Mus musculus Acot6 (Acyl-coenzyme A thioesterase 6)

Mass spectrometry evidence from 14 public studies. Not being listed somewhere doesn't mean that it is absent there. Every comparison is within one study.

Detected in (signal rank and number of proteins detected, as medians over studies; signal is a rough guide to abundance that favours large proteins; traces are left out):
• cardiomyocytes [no. 620 of 910 (1 study)]
• kidney tubules [no. 1800 of 6600 (1 study)]
• lens fiber cells [no. 1500 of 2300 (1 study)]
• striatum [no. 3700 of 7800 (1 study)]
• kidney [no. 4000 of 6600 (1 study)]
• ovary [no. 4800 of 7900 (1 study)]
• testis [no. 5200 of 7900 (2 studies, 3500 to 6800)]
• spinal cord macrophages [no. 5700 of 8400 (1 study)]

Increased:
• GATA-2 -77 enhancer mutant vs wild type — FACS-sorted blood progenitor cells from mice — quantified only in -77 mutant (n=3)
• 12 weeks high-fat diet vs chow diet, in wild type — brown adipose tissue of mice — 1.8x (n=4)
• Mov10l1 conditional knockout vs littermate control — testes of adult mice — 2x (n=5)

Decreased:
• wild-type C. rodentium-attached cells (6 dpi) vs uninfected — EpCAM+ colonic epithelial cells sorted from distal colon of C57BL/6 mice — 2.5x (n=3)
• CRM12 C. rodentium-attached cells (6 dpi) vs uninfected — EpCAM+ colonic epithelial cells sorted from distal colon of C57BL/6 mice — 2.2x (n=3)
• young plasma sEV injection vs PBS injection — kidney of 21-month-old male C57BL/6J mice — 1.4x (n=4)
• homozygous Pdx1 P33T mutation vs wild type — isolated pancreatic islets of 14-week-old male chow-fed C57BL/6N mice, cultured 24-48 h — quantified only in wild type (n=6)